## A0A4X1W4A1 – Uroporphyrinogen decarboxylase in Sus scrofa

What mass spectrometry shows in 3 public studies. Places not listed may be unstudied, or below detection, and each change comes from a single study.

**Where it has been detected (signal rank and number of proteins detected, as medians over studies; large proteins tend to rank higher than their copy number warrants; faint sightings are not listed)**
sperm | rank 800 of 1300 (1 study)
pituitary gland | rank 3300 of 6400 (1 study)

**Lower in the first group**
240 days vs 60 days of age, in backfat of Ningxiang barrow pigs: 1.3× (n=3)
360 days vs 60 days of age, in backfat of Ningxiang barrow pigs: 1.4× (n=3)